Gask1b (Golgi-associated kinase 1B), Rattus norvegicus

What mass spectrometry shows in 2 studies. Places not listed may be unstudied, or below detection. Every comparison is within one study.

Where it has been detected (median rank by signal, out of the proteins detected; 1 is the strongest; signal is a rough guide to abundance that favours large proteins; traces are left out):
• bone marrow mesenchymal stromal cells  rank 4400 of 7300 (1 study)

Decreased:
• 1 day of differentiation vs undifferentiated myoblasts — membrane-enriched fraction of rat L6 myoblast cell line differentiated into myotubes — 1.4x (n=3)
• 3 days of differentiation vs undifferentiated myoblasts — membrane-enriched fraction of rat L6 myoblast cell line differentiated into myotubes — 2.2x (n=3)
• 7-day myotubes vs undifferentiated myoblasts — membrane-enriched fraction of rat L6 myoblast cell line differentiated into myotubes — 5x (n=3)